**Danio rerio Large ribosomal subunit protein P2 (rplp2b)**

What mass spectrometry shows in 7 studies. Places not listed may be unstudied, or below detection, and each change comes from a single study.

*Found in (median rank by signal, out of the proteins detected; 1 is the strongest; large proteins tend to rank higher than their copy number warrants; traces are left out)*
endothelial cells: no. 12 of 2000 (1 study)
PAC2 cells: no. 120 of 6400 (1 study)
liver: no. 170 of 3000 (2 studies, 64 to 270)
testis: no. 160 of 1100 (1 study)
gastrointestinal tract: no. 260 of 1700 (1 study)
embryo: no. 410 of 2700 (2 studies, 120 to 690)